SLC41A2 (Solute carrier family 41 member 2) in Homo sapiens [Q96JW4]

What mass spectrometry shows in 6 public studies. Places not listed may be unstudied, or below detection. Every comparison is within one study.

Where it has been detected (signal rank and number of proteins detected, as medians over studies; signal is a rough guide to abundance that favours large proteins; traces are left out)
• Huh7 cells | rank 5000 of 7400 (1 study)
• MCF7 cells | rank 6000 of 8900 (1 study)

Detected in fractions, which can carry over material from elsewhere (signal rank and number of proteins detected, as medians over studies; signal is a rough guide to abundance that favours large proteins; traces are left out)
• A549 cells, late endosomes (Homo sapiens with Influenza A virus) | rank 1500 of 7200 (1 study)
• A549 cells, early endosomes (Homo sapiens with Influenza A virus) | rank 1800 of 7400 (1 study)

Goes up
• RSL3 vs vehicle (DMSO) [human HT-1080 fibrosarcoma cells]: 1.4× (n=3)

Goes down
• squamous cell carcinoma vs adenocarcinoma [early-stage non-small cell lung cancer tumours]: 1.6× (n=32)
• large cell neuroendocrine carcinoma vs adenocarcinoma [early-stage non-small cell lung cancer tumours]: 1.6× (n=10)
• diclofenac (6 h) vs untreated [primary human hepatocytes in culture]: quantified only in untreated (n=3)